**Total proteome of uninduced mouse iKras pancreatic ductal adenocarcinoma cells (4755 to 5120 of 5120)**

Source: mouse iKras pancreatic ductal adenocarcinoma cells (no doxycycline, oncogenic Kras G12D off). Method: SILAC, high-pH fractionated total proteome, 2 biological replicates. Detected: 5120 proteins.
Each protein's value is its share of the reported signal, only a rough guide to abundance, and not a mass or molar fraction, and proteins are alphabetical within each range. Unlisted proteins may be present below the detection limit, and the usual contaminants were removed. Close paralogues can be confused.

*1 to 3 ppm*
Palmitoyl-protein thioesterase ABHD10, mitochondrial (Abhd10); Abl interactor 2 (Abi2); Ankyrin repeat and BTB/POZ domain-containing protein 1 (Abtb1); Acyl-CoA dehydrogenase family member 11 (Acad11); Arf-GAP with coiled-coil, ANK repeat and PH domain-containing protein (Acap3); Disintegrin and metalloproteinase domain-containing protein 17 (Adam17); ADAMTS-like protein 4 (Adamtsl4); Double-stranded RNA-specific adenosine deaminase (Adar); A kinase anchor protein 11 (Akap11); Angiopoietin-related protein 4 (Angptl4); AP-1 complex subunit gamma-like 2 (Ap1g2); Amyloid beta precursor protein binding family B member 1 (Apbb1); Adenomatous polyposis coli protein (Apc); ARL14 effector protein (Arl14ep); ATPase family, AAA domain containing 2B (Atad2b); Autophagy-related protein 101 (Atg101); Phospholipid-transporting ATPase IF (Atp11b); Biogenesis of lysosome-related organelles complex 1 subunit 1 (Bloc1s1); Biorientation of chromosomes in cell division protein 1 (Bod1); BLOC-1-related complex subunit 6 (Borcs6); Bromodomain PHD finger transcription factor (Bptf); Mitotic checkpoint serine/threonine-protein kinase BUB1 beta (Bub1b); BUD13 homolog (Bud13).
Voltage-dependent L-type calcium channel subunit beta-4 (Cacnb4); Cytosolic arginine sensor for mTORC1 subunit 2 (Castor2/Castor1); Coiled-coil domain containing 28A (Ccdc28a); Mitochondrial potassium channel (Ccdc51); Centrosomal protein CCDC61 (Ccdc61); Cyclin-H (Ccnh); Centrosomal protein of 41 kDa (Cep41); Chitinase domain-containing protein 1 (Chid1); Charged multivesicular body protein 2b (Chmp2b); Citron Rho-interacting kinase (Cit); CKLF-like MARVEL transmembrane domain-containing protein 4 (Cmtm4); Centriolin (Cntrl); Centrobin (Cntrob); Collagen alpha-1(VI) chain (Col6a1); Cytohesin-3 (Cyth3); Disheveled-associated activator of morphogenesis 1 (Daam1); Probable ATP-dependent RNA helicase DDX49 (Ddx49); DENN domain-containing protein 3 (Dennd3); Diacylglycerol kinase delta (Dgkd); Dehydrogenase/reductase SDR family member 11 (Dhrs11); Probable ATP-dependent RNA helicase DHX34 (Dhx34); Probable ATP-dependent RNA helicase DHX40 (Dhx40); DnaJ homolog subfamily C member 11 (Dnajc11).
Kinetochore-associated protein DSN1 homolog (Dsn1); Decapping and exoribonuclease protein (Dxo); Protein ECT2 (Ect2); Endonuclease domain-containing 1 protein (Endod1); ERBB receptor feedback inhibitor 1 (Errfi1); Protein FAM83G (Fam83g); Squalene synthase (Fdft1); Ferrochelatase, mitochondrial (Fech); FYVE, RhoGEF and PH domain-containing protein 4 (Fgd4); Large ribosomal subunit protein mL64 (Gadd45gip1); N-acetylgalactosaminyltransferase 7 (Galnt7); Guanylate-binding protein 4 (Gbp4); Grancalcin (Gca); Golgi pH regulator (Gpr89); General transcription factor 3C polypeptide 5 (Gtf3c5); HAUS augmin-like complex subunit 7 (Haus7); Histone deacetylase 7 (Hdac7); Lymphocyte-specific helicase (Hells); E3 ubiquitin-protein ligase HERC2 (Herc2); Hypoxia-inducible factor 1-alpha inhibitor (Hif1an); HIRA-interacting protein 3 (Hirip3); Histone PARylation factor 1 (Hpf1); Insulin-like growth factor-binding protein 4 (Igfbp4).
Importin-13 (Ipo13); IQ motif containing GTPase activating protein 3 (Iqgap3); Iron-sulfur cluster assembly 1 homolog, mitochondrial (Isca1); KATNB1-like protein 1 (Katnbl1); Krev interaction trapped protein 1 (Krit1); Delta(14)-sterol reductase LBR (Lbr); tRNA wybutosine-synthesizing protein 4 (Lcmt2); LIM domain-binding protein 1 (Ldb1); Leucine-rich repeat and calponin homology domain-containing protein 2 (Lrch2); LYR motif-containing protein 4 (Lyrm4); Melanoma-associated antigen D1 (Maged2); Mitogen-activated protein kinase kinase kinase 7 (Map3k7); Mitogen-activated protein kinase kinase kinase kinase 3 (Map4k3); Nucleotidyltransferase MB21D2 (Mb21d2); Mediator of RNA polymerase II transcription subunit 12 (Med12); tRNA N(3)-cytidine methyltransferase METTL2 (Mettl2); E3 ubiquitin-protein ligase makorin-2 (Mkrn2); Multiple myeloma tumor-associated protein 2 homolog (Mmtag2); Max-binding protein MNT (Mnt); Molybdenum cofactor biosynthesis protein 1 (Mocs1); Large ribosomal subunit protein bL32m (Mrpl32); Large ribosomal subunit protein mL43 (Mrpl43); Myocardin-related transcription factor A (Mrtfa).
DNA mismatch repair protein (Msh3); 5-formyltetrahydrofolate cyclo-ligase (Mthfs); Myotubularin-related protein 12 (Mtmr12); Asparaginyl-tRNA synthetase (Nars2); Merlin (Nf2); Nucleolar MIF4G domain-containing protein 1 (Nom1); Histone-lysine N-methyltransferase NSD2 (Nsd2); Kinetochore-associated protein NSL1 homolog (Nsl1); Non-structural maintenance of chromosomes element 1 homolog (Nsmce1); Kinetochore protein Nuf2 (Nuf2); ADP-ribose glycohydrolase OARD1 (Oard1); Origin recognition complex subunit 3 (Orc3); PAN2-PAN3 deadenylation complex catalytic subunit Pan2 (Pan2); Pantothenate kinase 2, mitochondrial (Pank2); Pantothenate kinase 3 (Pank3); Protein mono-ADP-ribosyltransferase PARP14 (Parp14); E3 SUMO-protein ligase PIAS1 (Pias1); GPI-anchor transamidase component PIGT (Pigt); Phosphatidylinositol 4,5-bisphosphate 3-kinase catalytic subunit alpha isoform (Pik3ca); Type 2 phosphatidylinositol 4,5-bisphosphate 4-phosphatase (Pip4p2); Pleckstrin homology domain-containing family M member 1 (Plekhm1); Phosphomannomutase 1 (Pmm1); DNA-directed RNA polymerases I, II, and III subunit RPABC2 (Polr2f).
DNA-directed RNA polymerase II subunit RPB11 (Polr2j); Phosphatidylinositol 3,4,5-trisphosphate 3-phosphatase and dual-specificity protein phosphatase PTEN (Pten); Tyrosine-protein phosphatase non-receptor type 13 (Ptpn13); UPF0598 protein C8orf82 homolog (Q8VE95); Cell cycle checkpoint control protein RAD9A (Rad9a); CRK SH3-binding GNRP (Rapgef1); RNA exonuclease 4 (Rexo4); E3 ubiquitin-protein ligase RING1 (Ring1); E3 ubiquitin-protein ligase RLIM (Rlim); RNA polymerase II-associated protein 1 (Rpap1); Ribonuclease P protein subunit p38 (Rpp38); Pseudouridylate synthase RPUSD2 (Rpusd2); Spindle assembly abnormal protein 6 homolog (Sass6); Sciellin (Scel); Translocation protein SEC63 homolog (Sec63); Semaphorin-3C (Sema3c); SH2 domain-containing protein 4A (Sh2d4a); E3 ubiquitin-protein ligase SH3RF1 (Sh3rf1/Sh3rf3); SLAIN motif-containing protein 2 (Slain2); Solute carrier family 12 member 6 (Slc12a6); Solute carrier family 2, facilitated glucose transporter member 1 (Slc2a1); Sodium- and chloride-dependent taurine transporter (Slc6a6); Sorting nexin-30 (Snx30).
Ankyrin repeat domain-containing protein SOWAHC (Sowahc); Synaptonemal complex protein 2 (Sycp2); TGF-beta-activated kinase 1 and MAP3K7-binding protein 2 (Tab2); Transcription initiation factor TFIID subunit 2 (Taf2); Transport and Golgi organization 2 homolog (Tango2); THAP domain-containing protein 11 (Thap11); Thrombospondin type-1 domain-containing protein 4 (Thsd4); Transmembrane and coiled-coil domain-containing protein 3 (Tmco3); Transmembrane and coiled-coil domain-containing protein 6 (Tmco6); Torsin-1A (Tor1a); Transcription termination factor 1 (Ttf1); Alpha-tocopherol transfer protein-like (Ttpal); Gamma-tubulin complex component 5 (Tubgcp5); Twinkle mtDNA helicase (Twnk); UBX domain-containing protein 2B (Ubxn2b); Protein unc-13 homolog B (Unc13b/Unc13a); Ubiquitin carboxyl-terminal hydrolase 12 (Usp12/Usp46); Ubiquitin carboxyl-terminal hydrolase 33 (Usp33); Ubiquitin carboxyl-terminal hydrolase 53 (Usp53); GATOR2 complex protein WDR24 (Wdr24); WD repeat-containing protein 47 (Wdr47); Protein YIPF6 (Yipf6); Transcriptional repressor protein YY1 (Yy1).
Zinc finger BED domain-containing protein 6 (Zbed6); AN1-type zinc finger protein 5 (Zfand5); Zinc finger MYM-type protein 2 (Zmym2); Zinc finger protein 462 (Znf462); Zinc finger protein 516 (Znf516); Zinc finger protein 593 (Znf593); Zinc finger protein 638 (Znf638).

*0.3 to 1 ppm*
Multidrug resistance-associated protein 1 (Abcc1); BRISC complex subunit Abraxas 2 (Abraxas2); Actin-related protein 8 (Actr8); Adenylate cyclase type 6 (Adcy6); Afamin (Afm); Protein argonaute-1 (Ago1); Protein ELYS (Ahctf1); Cytosolic 10-formyltetrahydrofolate dehydrogenase (Aldh1l1); Angiomotin-like protein 2 (Amotl2); AP-4 complex subunit mu-1 (Ap4m1); DNA-(apurinic or apyrimidinic site) endonuclease 2 (Apex2); Amyloid beta precursor like protein 2 (Aplp2); Amyloid protein-binding protein 2 (Appbp2); AT-rich interactive domain-containing protein 1B (Arid1b); Histone chaperone ASF1B (Asf1b); BEN domain-containing protein 3 (Bend3); Protein bicaudal D homolog 1 (Bicd1); Baculoviral IAP repeat-containing protein 5 (Birc5); Transcription factor IIIB 90 kDa subunit (Brf1); C2 domain-containing protein 5 (C2cd5); Caspase activity and apoptosis inhibitor 1 (Caap1); Calcium/calmodulin-dependent protein kinase kinase 2 (Camkk2); Calpain-7 (Capn7); Coiled-coil domain-containing protein 102A (Ccdc102a).
Protein Daple (Ccdc88c); Cell division cycle protein 20 homolog (Cdc20); Cell division cycle-associated protein 3 (Cdca3); Cerebellar degeneration-related protein 2-like (Cdr2l); Chromodomain Y-like protein (Cdyl); Centromere protein F (Cenpf); Collagen alpha-2(IV) chain (Col4a2); Collagen alpha-1(VII) chain (Col7a1); Transcriptional repressor CTCF (Ctcf); Alpha-catulin (Ctnnal1); DDB1- and CUL4-associated factor 11 (Dcaf11); dCTP pyrophosphatase 1 (Dctpp1); L-xylulose reductase (Dcxr); DENN domain-containing protein 1B (Dennd1b); DnaJ homolog subfamily B member 12 (Dnajb12); DnaJ homolog subfamily C member 24 (Dnajc24); E9QAJ3; EEF1AKMT4-ECE2 readthrough transcript protein (Eef1akmt4-Ece2); Protein EFR3 homolog A (Efr3a); Elongator complex protein 5 (Elp5); Ectopic P granules protein 5 homolog (Epg5); General transcription and DNA repair factor IIH helicase subunit XPD (Ercc2); Separin (Espl1); Histone-lysine N-methyltransferase EZH2 (Ezh2).
NADPH:adrenodoxin oxidoreductase, mitochondrial (Fdxr); Protein fem-1 homolog A-A (Fem1aa/Fem1al); FGFR1 oncogene partner 2 homolog (Fgfr1op2); FH1/FH2 domain-containing protein 3 (Fhod3); Formin-like protein 2 (Fmnl2); Fos-related antigen 1 (Fosl1); Granule associated Rac and RHOG effector 1 (Garre1); GTP cyclohydrolase 1 (Gch1); FAD-linked sulfhydryl oxidase ALR (Gfer); Gametogenetin-binding protein 2 (Ggnbp2); DNA replication complex GINS protein PSF1 (Gins1); DNA replication complex GINS protein PSF2 (Gins2); Glucocorticoid modulatory element-binding protein 1 (Gmeb1); G patch domain-containing protein 2-like (Gpatch2l); G-protein-signaling modulator 1 (Gpsm1); 2-hydroxyacyl-CoA lyase 1 (Hacl1); Hyaluronan mediated motility receptor (Hmmr); HSPB1-associated protein 1 (Hspbap1); DNA-binding protein inhibitor ID-1 (Id1); Intraflagellar transport protein 43 homolog (Ift43); Inhibitor of nuclear factor kappa-B kinase-interacting protein (Ikbip); Involucrin (Ivl); Protein jagged-1 (Jag1); KAT8 regulatory NSL complex subunit 1 (Kansl1).
KAT8 regulatory NSL complex subunit 3 (Kansl3); Lysine-specific demethylase 3A (Kdm3a); Kinesin-like protein KIF13A (Kif13a); Kelch-like protein 25 (Klhl25); Histone-lysine N-methyltransferase 2D (Kmt2d); Probable leucine--tRNA ligase, mitochondrial (Lars2); Leukocyte receptor cluster member 8 homolog (Leng8); Leucine-rich repeat-containing protein 58 (Lrrc58); Leucine rich adaptor protein 1-like (Lurap1l); Mitogen-activated protein kinase kinase kinase 3 (Map3k3); Mitogen-activated protein kinase 8 (Mapk8); Mediator of DNA damage checkpoint protein 1 (Mdc1); Large ribosomal subunit protein uL16m (Mrpl16); Large ribosomal subunit protein bL20m (Mrpl20); Peptide chain release factor 1-like, mitochondrial (Mtrf1l); Mitotic-spindle organizing protein 2 (Mzt2); Next to BRCA1 gene 1 protein (Nbr1); Condensin-2 complex subunit D3 (Ncapd3); Kinetochore protein NDC80 homolog (Ndc80); Nuclear distribution protein nudE homolog 1 (Nde1); Transcriptional repressor NF-X1 (Nfx1); Ninein-like protein (Ninl); Nucleoside diphosphate kinase 3 (Nme3); Nuclear receptor-binding factor 2 (Nrbf2).
2-oxoglutarate and iron-dependent oxygenase domain-containing protein 2 (Ogfod2); 4'-phosphopantetheine phosphatase (Pank4); Lymphokine-activated killer T-cell-originated protein kinase (Pbk); 3',5'-cyclic-AMP phosphodiesterase 4A (Pde4a); [Pyruvate dehydrogenase [acetyl-transferring]]-phosphatase 1, mitochondrial (Pdp1); Platelet endothelial aggregation receptor 1 (Pear1); Geranylgeranyl transferase type-1 subunit beta (Pggt1b); PHD finger protein 21A (Phf21a); Progesterone immunomodulatory binding factor 1 (Pibf1); Cytoplasmic phosphatidylinositol transfer protein 1 (Pitpnc1); cAMP-dependent protein kinase inhibitor gamma (Pkig); 1-phosphatidylinositol 4,5-bisphosphate phosphodiesterase delta-3 (Plcd3); Phospholipid phosphatase 3 (Plpp3); Polyamine-modulated factor 1 (Pmf1); DNA-directed RNA polymerase II subunit GRINL1A (Polr2m); DNA-directed RNA polymerase III subunit RPC4 (Polr3d); DNA-directed RNA polymerase III subunit RPC5 (Polr3e); DNA-directed RNA polymerase III subunit RPC6 (Polr3f); Phosphopantothenoylcysteine decarboxylase (Ppcdc); Inactive tyrosine-protein kinase PRAG1 (Prag1); Proline dehydrogenase 1, mitochondrial (Prodh); Pentatricopeptide repeat-containing protein 1, mitochondrial (Ptcd1); Tyrosine-protein phosphatase non-receptor type 1 (Ptpn1); Protein C19orf12 homolog (Q8WUR0).
R3H and coiled-coil domain-containing protein 1 (R3hcc1); Coiled-coil domain-containing protein R3HCC1L (R3hcc1l); Ras-related protein Rab-3D (Rab3d); DNA repair protein RAD51 homolog 4 (Rad51d); RNA-binding protein 26 (Rbm26); RNA-binding motif protein, X-linked 2 (Rbmx2); Rabenosyn-5 (Rbsn); Protein RER1 (Rer1); Replication factor C subunit 1 (Rfc1); Regulator of G-protein signaling 10 (Rgs10); Serine/threonine-protein kinase RIO2 (Riok2); Ribosomal oxygenase 2 (Riox2); E3 ubiquitin ligase Rnf121 (Rnf121); E3 ubiquitin-protein ligase RNF123 (Rnf123); Protein fantom (Rpgrip1l); Pseudouridylate synthase RPUSD4, mitochondrial (Rpusd4); Regulator of telomere elongation helicase 1 (Rtel1); Runt-related transcription factor 1 (Runx1); RWD domain-containing protein 4 (Rwdd4); Protein adenylyltransferase SelO, mitochondrial (Selenoo); O-phosphoseryl-tRNA(Sec) selenium transferase (Sepsecs); Protein Shroom3 (Shroom3); Protein Shroom4 (Shroom4); Paired amphipathic helix protein Sin3b (Sin3b).
Kidney mitochondrial carrier protein 1 (Slc25a30/Slc25a14); Sodium/hydrogen exchanger 8 (Slc9a8); Mothers against decapentaplegic homolog 3 (Smad3); SWI/SNF-related matrix-associated actin-dependent regulator of chromatin subfamily A member 1 (Smarca1); Structural maintenance of chromosomes protein 6 (Smc6); Nonsense-mediated mRNA decay factor SMG7 (Smg7); Protein Spindly (Spdl1); SPRY domain containing 3 (Spryd3); SPRY domain-containing protein 7 (Spryd7); Double-stranded RNA-binding protein Staufen homolog 2 (Stau2); Synaptopodin (Synpo); Protein TASOR (Tasor); TBC1 domain family member 7 (Tbc1d7); Telomere length regulation protein TEL2 homolog (Telo2); Thrombospondin type-1 domain-containing protein 7A (Thsd7a); Thymidine kinase, cytosolic (Tk1); Transmembrane protein 131 (Tmem131); Transmembrane protein 14C (Tmem14c); Mechanosensitive cation channel TMEM63B (Tmem63b); TNFAIP3-interacting protein 1 (Tnip1); Poly [ADP-ribose] polymerase tankyrase-1 (Tnks); Trinucleotide repeat-containing gene 6C protein (Tnrc6c); Mitochondrial import receptor subunit TOM6 homolog (Tomm6); Targeting protein for Xklp2 (Tpx2).
E3 ubiquitin-protein ligase TRIM21 (Trim21); Thiosulfate sulfurtransferase/rhodanese-like domain-containing protein 3 (Tstd3); Tetratricopeptide repeat protein 4 (Ttc4); Gamma-tubulin complex component 6 (Tubgcp6); Ubiquitin-conjugating enzyme E2 T (Ube2t); Ubiquitin domain-containing protein 2 (Ubtd2/Ubtd1); UPF3 regulator of nonsense transcripts homolog B (yeast) (Upf3b); Upstream stimulatory factor 1 (Usf1); UV-stimulated scaffold protein A (Uvssa); Vacuolar protein sorting 13D (Vps13d); Vacuolar protein sorting-associated protein 33B (Vps33b); ATPase WRNIP1 (Wrnip1); Exportin-6 (Xpo6); Zinc finger CCCH type containing 7 A (Zc3h7a); Zinc finger MYM-type protein 3 (Zmym3); Zinc finger protein 24 (Znf24); Zinc finger protein 428 (Znf428).

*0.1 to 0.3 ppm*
Aminopeptidase N (Anpep); Interferon-related developmental regulator 1 (Ifrd1); Intraflagellar transport protein 74 homolog (Ift74); Katanin p80 WD40 repeat-containing subunit B1 (Katnb1); Kinesin-like protein KIF20B (Kif20b); Volume-regulated anion channel subunit LRRC8D (Lrrc8d); 8-oxo-dGDP phosphatase NUDT18 (Nudt18); 1-phosphatidylinositol 4,5-bisphosphate phosphodiesterase epsilon-1 (Plce1); Sperm-associated antigen 5 (Spag5); Transforming growth factor beta regulator 1 (Tbrg1); Zinc finger SWIM domain-containing protein 8 (Zswim8).

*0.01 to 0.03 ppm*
Cyclic AMP-dependent transcription factor ATF-4 (Atf4); Protein LRATD1 (Lratd1).